**Proteome of Haloferax volcanii H119 grown under standard conditions (18% salt, 45 °C) [1-222 of 2229]**

Haloferax volcanii is a halophilic archaeon and a genetic model for archaeal cell biology. Here the laboratory strain H119 was grown aerobically in rich Hv-YPC medium at its optimal salt concentration of 18% and 45 °C, and harvested in exponential phase. Cells were sonicated in salt water with a small amount of bile-salt detergent, and insoluble material was spun out before nucleic acids were digested and proteins were precipitated. These cultures are the reference condition for comparisons with salt and temperature stress.

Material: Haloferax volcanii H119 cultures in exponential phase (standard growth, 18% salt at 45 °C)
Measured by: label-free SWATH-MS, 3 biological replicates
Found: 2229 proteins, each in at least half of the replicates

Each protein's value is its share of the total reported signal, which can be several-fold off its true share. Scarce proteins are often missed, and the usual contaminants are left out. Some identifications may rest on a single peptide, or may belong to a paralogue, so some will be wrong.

| Rank | Gene | Protein | Share (%) |
| --- | --- | --- | --- |
| 1 | tef1a1 | translation elongation factor aEF-1 alpha subunit | 2.9 |
| 2 | tef2 | translation elongation factor aEF-2 | 1.9 |
| 3 | rps4e | 30S ribosomal protein S4e | 1.2 |
| 4 | rpl4 | 50S ribosomal protein L4 | 0.87 |
| 5 | sucC | succinate--CoA ligase (ADP-forming) beta subunit | 0.8 |
| 6 | dnaK | Hsp70-type molecular chaperone DnaK | 0.77 |
| 7 | cct3 | Thermosome subunit 3 | 0.75 |
| 8 | HVO_1577 | DUF293 domain protein | 0.73 |
| 9 | aspS | aspartate--tRNA(Asp/Asn) ligase | 0.65 |
| 10 | rps1e | 30S ribosomal protein S1e | 0.61 |
| 11 | ilvE | branched-chain amino acid aminotransferase | 0.59 |
| 12 | rpl30 | 50S ribosomal protein L30 | 0.58 |
| 13 | cct2 | Thermosome subunit 2 | 0.53 |
| 14 | HVO_2690 | Orc1-type DNA replication protein | 0.5 |
| 15 | rps3 | 30S ribosomal protein S3 | 0.5 |
| 16 | rpl29 | 50S ribosomal protein L29 | 0.49 |
| 17 | rnj | ribonuclease J | 0.49 |
| 18 | sufB1 | SufB domain protein | 0.46 |
| 19 | nrdJ | ribonucleoside-diphosphate reductase, adenosylcobalamin-dependent | 0.46 |
| 20 | glnA | Glutamine synthetase | 0.45 |
| 21 | rps17 | 30S ribosomal protein S17 | 0.45 |
| 22 | eno | enolase | 0.43 |
| 23 | rpl24 | 50S ribosomal protein L24 | 0.43 |
| 24 | acdA | acetate--CoA ligase (ADP-forming) | 0.43 |
| 25 | HVO_0874 | beta-lactamase domain protein | 0.43 |
| 26 | HVO_2384 | CBS domain protein | 0.42 |
| 27 | atpB | A-type ATP synthase subunit B | 0.42 |
| 28 | korA | oxoglutarate--ferredoxin oxidoreductase alpha subunit | 0.41 |
| 29 | hcpE | DUF5059 domain / halocyanin domain protein | 0.41 |
| 30 | volA | Volactin | 0.4 |
| 31 | rps6e | 30S ribosomal protein S6e | 0.39 |
| 32 | rps8 | 30S ribosomal protein S8 | 0.39 |
| 33 | rpl3 | 50S ribosomal protein L3 | 0.39 |
| 34 | fumC | fumarate hydratase | 0.39 |
| 35 | adk1 | adenylate kinase | 0.39 |
| 36 | rpl32e | 50S ribosomal protein L32e | 0.37 |
| 37 | citB1 | aconitate hydratase | 0.37 |
| 38 | bccA | propionyl-CoA carboxylase biotin carboxylase component | 0.37 |
| 39 | cct1 | Thermosome subunit 1 | 0.37 |
| 40 | tssA | Putative thiosulfate sulfurtransferase | 0.37 |
| 41 | HVO_2889 | DHH/RecJ family phosphoesterase | 0.36 |
| 42 | HVO_1289 | Uncharacterized protein HVO_1289 | 0.36 |
| 43 | rpl15 | 50S ribosomal protein L15 | 0.36 |
| 44 | trpC | Indole-3-glycerol phosphate synthase | 0.36 |
| 45 | gap2 | glyceraldehyde-3-phosphate dehydrogenase (NAD) (phosphorylating) | 0.36 |
| 46 | pykA | pyruvate kinase | 0.35 |
| 47 | HVO_0999 | DRTGG domain protein | 0.35 |
| 48 | rps8e | 30S ribosomal protein S8e | 0.34 |
| 49 | cobN | ATP-dependent cobaltochelatase subunit CobN | 0.34 |
| 50 | HVO_B0376 | probable oxidoreductase (aldo-keto reductase family protein) | 0.34 |
| 51 | HVO_B0047 | ABC-type transport system periplasmic substrate-binding protein | 0.33 |
| 52 | HVO_0055 | CBS domain protein | 0.33 |
| 53 | rps5 | 30S ribosomal protein S5 | 0.33 |
| 54 | radA | DNA repair and recombination protein RadA | 0.32 |
| 55 | metS | methionine--tRNA ligase | 0.32 |
| 56 | rpl21e | 50S ribosomal protein L21e | 0.31 |
| 57 | rps11 | 30S ribosomal protein S11 | 0.31 |
| 58 | cbiL | cobalt-factor-II C20-methyltransferase | 0.3 |
| 59 | aldH2 | aldehyde dehydrogenase | 0.3 |
| 60 | rps9 | 30S ribosomal protein S9 | 0.29 |
| 61 | glyA1 | serine hydroxymethyltransferase | 0.29 |
| 62 | tif2c | translation initiation factor aIF-2 gamma subunit | 0.29 |
| 63 | gnaD | D-gluconate dehydratase | 0.29 |
| 64 | rpl14 | 50S ribosomal protein L14 | 0.28 |
| 65 | malQ | 4-alpha-glucanotransferase | 0.28 |
| 66 | icd | Isocitrate dehydrogenase [NADP] | 0.27 |
| 67 | purA | adenylosuccinate synthase | 0.27 |
| 68 | HVO_2160 | Secreted glycoprotein | 0.27 |
| 69 | sfuA | ABC-type transport system periplasmic substrate-binding protein (probable substrate iron) | 0.26 |
| 70 | rpoF | DNA-directed RNA polymerase subunit F | 0.26 |
| 71 | pgk | phosphoglycerate kinase | 0.26 |
| 72 | rps19 | 30S ribosomal protein S19 | 0.26 |
| 73 | atpA | A-type ATP synthase subunit A | 0.25 |
| 74 | HVO_B0198 | ABC-type transport system periplasmic substrate-binding protein | 0.25 |
| 75 | gfcR | Transcriptional regulator GfcR | 0.25 |
| 76 | aspC3 | pyridoxal phosphate-dependent aminotransferase (probable aspartate aminotransferase) | 0.25 |
| 77 | HVO_0769 | TRAM domain protein | 0.25 |
| 78 | tif2b2 | translation initiation factor aIF-2 beta subunit / probable RNA-binding protein | 0.24 |
| 79 | HVO_1133 | HTH domain protein | 0.24 |
| 80 | rps4 | 30S ribosomal protein S4 | 0.23 |
| 81 | HVO_2345 | flavin-dependent pyridine nucleotide oxidoreductase | 0.23 |
| 82 | nuoCD | NADH-quinone oxidoreductase subunit C/D | 0.23 |
| 83 | HVO_0400 | DUF5611 domain protein | 0.23 |
| 84 | rpl16 | 50S ribosomal protein L16 | 0.23 |
| 85 | rps12 | 30S ribosomal protein S12 | 0.23 |
| 86 | HVO_2029 | Lrp/AsnC family transcription regulator | 0.23 |
| 87 | HVO_1020 | HEAT-PBS family protein | 0.23 |
| 88 | ptsI | Phosphoenolpyruvate-protein phosphotransferase | 0.22 |
| 89 | rps10a | 30S ribosomal protein S10a | 0.22 |
| 90 | gatE | glutamyl-tRNA(Gln) amidotransferase subunit E | 0.22 |
| 91 | sufB2 | SufB domain protein | 0.22 |
| 92 | znuA1 | ABC-type transport system periplasmic substrate-binding protein (probable substrate zinc) | 0.22 |
| 93 | glyS | glycine--tRNA ligase | 0.22 |
| 94 | HVO_0214 | L-lactate dehydrogenase | 0.21 |
| 95 | alaS1 | alanine--tRNA ligase | 0.21 |
| 96 | rps2 | 30S ribosomal protein S2 | 0.21 |
| 97 | thrS | threonine--tRNA ligase | 0.21 |
| 98 | csg | Cell surface glycoprotein | 0.21 |
| 99 | rpoA1 | DNA-directed RNA polymerase subunit A' | 0.21 |
| 100 | guaAb | GMP synthase (glutamine-hydrolyzing) subunit B | 0.21 |
| 101 | rps7 | 30S ribosomal protein S7 | 0.21 |
| 102 | hemQ | heme-binding protein HemQ | 0.21 |
| 103 | hisS | histidine--tRNA ligase | 0.21 |
| 104 | HVO_1344 | SBDS family protein | 0.2 |
| 105 | trpE | Anthranilate synthase component 1 | 0.2 |
| 106 | cbiT | cobalt-precorrin-6B C15-methyltransferase (decarboxylating) | 0.2 |
| 107 | HVO_B0248 | probable oxidoreductase (short-chain dehydrogenase family) | 0.2 |
| 108 | HVO_0880 | Phosphoserine phosphatase | 0.2 |
| 109 | katG | catalase-peroxidase | 0.2 |
| 110 | pyrG | CTP synthase | 0.2 |
| 111 | oadhB1 | 2-oxo-3-methylvalerate dehydrogenase E1 component beta subunit | 0.2 |
| 112 | HVO_2975 | DUF8052 domain-containing protein | 0.19 |
| 113 | HVO_0725 | probable oxidoreductase (short-chain dehydrogenase family) | 0.19 |
| 114 | cdc48d | arNOG05511 family protein (A | 0.19 |
| 115 | HVO_0801 | stomatin family protein | 0.19 |
| 116 | tpiA1 | triosephosphate isomerase | 0.19 |
| 117 | rpoB2 | DNA-directed RNA polymerase subunit B'' | 0.19 |
| 118 | pyrB | aspartate carbamoyltransferase catalytic subunit | 0.19 |
| 119 | glpK | Glycerol kinase | 0.19 |
| 120 | rps14 | 30S ribosomal protein S14 | 0.19 |
| 121 | dhaL | dihydroxyacetone kinase subunit DhaL | 0.19 |
| 122 | porA | pyruvate--ferredoxin oxidoreductase alpha subunit | 0.19 |
| 123 | pmm2 | phosphohexomutase (phosphoglucomutase / phosphomannomutase) | 0.18 |
| 124 | tif5B | translation initiation factor aIF-5B (bacterial-type IF2) | 0.18 |
| 125 | argG | argininosuccinate synthase | 0.18 |
| 126 | dsa1 | dihydrolipoamide S-acyltransferase | 0.18 |
| 127 | tif2a | translation initiation factor aIF-2 alpha subunit | 0.18 |
| 128 | ipp | Inorganic pyrophosphatase | 0.18 |
| 129 | pccB2 | propionyl-CoA carboxylase carboxyltransferase component | 0.18 |
| 130 | rps17e | 30S ribosomal protein S17e | 0.18 |
| 131 | rpoL | DNA-directed RNA polymerase subunit L | 0.17 |
| 132 | argS | arginine--tRNA ligase | 0.17 |
| 133 | mat | S-adenosylmethionine synthase | 0.17 |
| 134 | sufS | Cysteine desulfurase | 0.17 |
| 135 | sdhA | succinate dehydrogenase subunit A | 0.17 |
| 136 | sph2 | Smc-like protein Sph2 | 0.16 |
| 137 | gch3 | GTP cyclohydrolase 3 | 0.16 |
| 138 | serS | serine--tRNA ligase | 0.16 |
| 139 | rpl10 | Large ribosomal subunit protein uL10 | 0.16 |
| 140 | cdc48b | AAA-type ATPase (CDC48 subfamily) | 0.16 |
| 141 | hutU | urocanate hydratase | 0.16 |
| 142 | rpl23 | 50S ribosomal protein L23 | 0.16 |
| 143 | agl11 | Low-salt glycan biosynthesis nucleotidyltransferase Agl11 | 0.16 |
| 144 | rpl22 | 50S ribosomal protein L22 | 0.15 |
| 145 | lpdA | Dihydrolipoyl dehydrogenase | 0.15 |
| 146 | rfcA | replication factor C small subunit | 0.15 |
| 147 | purU | formyltetrahydrofolate deformylase | 0.15 |
| 148 | HVO_1481 | UspA domain protein | 0.15 |
| 149 | nuoI | NADH dehydrogenase-like complex subunit I | 0.15 |
| 150 | atpI | A-type ATP synthase subunit I | 0.15 |
| 151 | ansA | asparaginase family protein | 0.15 |
| 152 | HVO_0692 | probable 6-oxopurine phosphorylase | 0.15 |
| 153 | gatB | aspartyl/glutamyl-tRNA(Asn/Gln) amidotransferase subunit B | 0.15 |
| 154 | fba2 | 2-amino-3,7-dideoxy-D-threo-hept-6-ulosonate synthase | 0.15 |
| 155 | top6B | DNA topoisomerase 6 subunit B | 0.15 |
| 156 | porB | pyruvate--ferredoxin oxidoreductase beta subunit | 0.15 |
| 157 | rps15 | 30S ribosomal protein S15 | 0.15 |
| 158 | HVO_1894 | DUF5808 domain-containing protein | 0.15 |
| 159 | upp | uracil phosphoribosyltransferase | 0.15 |
| 160 | dppA1 | ABC-type transport system periplasmic substrate-binding protein (probable substrate dipeptide/oligopeptide) | 0.15 |
| 161 | HVO_1824 | DHH/RecJ family phosphoesterase | 0.14 |
| 162 | cbiG | cobalt-precorrin-5A hydrolase | 0.14 |
| 163 | tssA2 | thiosulfate sulfurtransferase | 0.14 |
| 164 | trxB2 | oxidoreductase (homolog to thioredoxin-disulfide reductase) | 0.14 |
| 165 | pan1 | Proteasome-activating nucleotidase 1 | 0.14 |
| 166 | tbp2 | TATA-box-binding protein 2 | 0.14 |
| 167 | ndk | nucleoside-diphosphate kinase | 0.14 |
| 168 | rpl19e | 50S ribosomal protein L19e | 0.14 |
| 169 | HVO_1981 | Twin-arginine translocation signal domain-containing protein | 0.14 |
| 170 | HVO_1396 | FAD-dependent oxidoreductase (homolog to geranylgeranyl reductase) | 0.14 |
| 171 | atpE | A-type ATP synthase subunit E | 0.14 |
| 172 | cas8b | CRISPR-associated protein Cas8b | 0.14 |
| 173 | rpa3 | replication protein A | 0.13 |
| 174 | HVO_1009 | probable oxidoreductase (aldo-keto reductase family protein) | 0.13 |
| 175 | rpoA2 | DNA-directed RNA polymerase subunit A'' | 0.13 |
| 176 | rps24e | 30S ribosomal protein S24e | 0.13 |
| 177 | rpl2 | 50S ribosomal protein L2 | 0.13 |
| 178 | HVO_B0055 | Cobalamin biosynthesis protein | 0.13 |
| 179 | HVO_1964 | PRC domain protein | 0.13 |
| 180 | nac | nascent polypeptide-associated complex protein | 0.13 |
| 181 | proS | proline--tRNA ligase | 0.13 |
| 182 | cetZ1 | Tubulin-like protein CetZ1 | 0.13 |
| 183 | gdhA3 | glutamate dehydrogenase (NAD) | 0.13 |
| 184 | znuC1 | ABC-type transport system ATP-binding protein (probable substrate zinc) | 0.13 |
| 185 | cadA | P-type transport ATPase (probable substrate zinc/cadmium) | 0.13 |
| 186 | ridA1 | enamine/imine deaminase | 0.13 |
| 187 | sdhB | succinate dehydrogenase subunit B | 0.13 |
| 188 | arsA1 | ArsA family ATPase | 0.13 |
| 189 | idsA1 | bifunctional short chain isoprenyl diphosphate synthase | 0.13 |
| 190 | rpl6 | 50S ribosomal protein L6 | 0.13 |
| 191 | HVO_1018 | DHH/RecJ family phosphoesterase | 0.13 |
| 192 | pyrI | aspartate carbamoyltransferase regulatory subunit | 0.13 |
| 193 | HVO_0134 | KH domain protein | 0.13 |
| 194 | proA | gamma-glutamyl phosphate reductase | 0.12 |
| 195 | mvaD | Phosphomevalonate decarboxylase | 0.12 |
| 196 | HVO_2879 | homolog to ornithine cyclodeaminase | 0.12 |
| 197 | psmA2 | Proteasome subunit alpha 2 | 0.12 |
| 198 | mdh | Malate dehydrogenase | 0.12 |
| 199 | cdc48a | AAA-type ATPase (CDC48 subfamily) | 0.12 |
| 200 | rpl1 | Large ribosomal subunit protein uL1 | 0.12 |
| 201 | HVO_1697 | FAD-dependent oxidoreductase (GlcD/DLD_GlcF/GlpC domain fusion protein) | 0.12 |
| 202 | atpC | A-type ATP synthase subunit C | 0.12 |
| 203 | gyrA | DNA gyrase subunit A | 0.12 |
| 204 | HVO_0817 | amine oxidase family protein | 0.12 |
| 205 | petD | cytochrome bc1 complex cytochrome b/c subunit | 0.12 |
| 206 | cbiH2 | cobalt-factor-III C17-methyltransferase | 0.12 |
| 207 | cirA | KaiC-type circadian clock protein CirA | 0.12 |
| 208 | HVO_0960 | probable oxidoreductase (aldo-keto reductase family protein) | 0.12 |
| 209 | thrC3 | threonine synthase | 0.12 |
| 210 | hisG | ATP phosphoribosyltransferase | 0.12 |
| 211 | tyrS | tyrosine--tRNA ligase | 0.11 |
| 212 | psmB | Proteasome subunit beta | 0.11 |
| 213 | trmB | TrmB family transcription regulator TrmB | 0.11 |
| 214 | dpsA2 | ferritin / Dps domain protein | 0.11 |
| 215 | HVO_0421 | arNOG04375 family protein (homolog to PilT-type ATPase) | 0.11 |
| 216 | ileS | isoleucine--tRNA ligase | 0.11 |
| 217 | sucD | succinate--CoA ligase (ADP-forming) alpha subunit | 0.11 |
| 218 | maeB2 | malate dehydrogenase (oxaloacetate-decarboxylating) | 0.11 |
| 219 | top6A | DNA topoisomerase 6 subunit A | 0.11 |
| 220 | rpl20e | 50S ribosomal protein L20e | 0.11 |
| 221 | cbiF | cobalt-precorrin-4 C11-methyltransferase | 0.11 |
| 222 | tnaA | tryptophanase | 0.11 |

The most abundant proteins are elongation factors aEF-1 alpha and aEF-2, followed by many ribosomal proteins, which fits a fast-growing culture. All three thermosome subunits and the chaperone DnaK also rank high, as do central metabolic enzymes such as succinyl-CoA ligase, aconitase, fumarase and enolase. Because insoluble material was removed during extraction, membrane proteins are likely underrepresented.